# GCS2beta Glucosidase 2 subunit beta, Drosophila melanogaster

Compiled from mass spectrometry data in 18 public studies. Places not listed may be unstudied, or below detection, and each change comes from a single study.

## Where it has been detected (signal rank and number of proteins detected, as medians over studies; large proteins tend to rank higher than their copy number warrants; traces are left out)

S2 cells (Drosophila melanogaster with Cricket paralysis virus) | no. 220 of 1400 (1 study)
S2 cells | no. 240 of 1400 (1 study)
prepupa | no. 770 of 6900 (1 study)
larva | no. 800 of 5100 (2 studies, 520 to 1100)
midgut | no. 640 of 2400 (1 study)
head | no. 1300 of 5300 (3 studies, 960 to 2000)
embryo | no. 780 of 1600 (1 study)
testis | no. 1500 of 5700 (1 study)
S2R+ cells | no. 1300 of 4200 (1 study)
whole body | no. 1400 of 4300 (2 studies, 1200 to 1700)
flight muscle | no. 1100 of 2200 (1 study)

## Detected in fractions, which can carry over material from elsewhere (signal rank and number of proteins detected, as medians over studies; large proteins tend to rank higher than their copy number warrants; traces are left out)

L2-4 cells, membranes | no. 330 of 3900 (1 study)
L2-4 cells, soluble nuclear extract | no. 580 of 3800 (1 study)
L2-4 cells, cytoplasm | no. 560 of 3300 (1 study)
L2-4 cells, chromatin | no. 740 of 3400 (1 study)
L2-4 cells, final pellet | no. 760 of 3300 (1 study)
Kc167 cells, nucleus | no. 850 of 3600 (1 study)

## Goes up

dissected guts of adult female Drosophila melanogaster | P. entomophila infection (16 h) vs uninfected | 1.9-fold (n=5)

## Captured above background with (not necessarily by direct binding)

NeutrAvidin pull-downs of biotinylated proteins from fat body of non-ablated Drosophila melanogaster larvae, sampled at the 0 h time point | Golgi Mgat2-TurboID vs lacZ without TurboID | quantified only in Golgi Mgat2-TurboID (n=3)
NeutrAvidin pull-downs of biotinylated proteins from fat body of non-ablated Drosophila melanogaster larvae, sampled at the 6 h time point | Golgi Mgat2-TurboID vs lacZ without TurboID | quantified only in Golgi Mgat2-TurboID (n=3)
anti-V5 pull-downs from Drosophila melanogaster S2 cells | V5-Sting pull-down vs EGFP control | 7.3-fold (n=6)
anti-V5 pull-downs from Drosophila melanogaster S2 cells | V5-Sting with cGAS pull-down vs EGFP control | 5.8-fold (n=6)

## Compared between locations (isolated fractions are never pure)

Drosophila melanogaster | jump muscle vs flight muscle | 1.7-fold higher (n=2)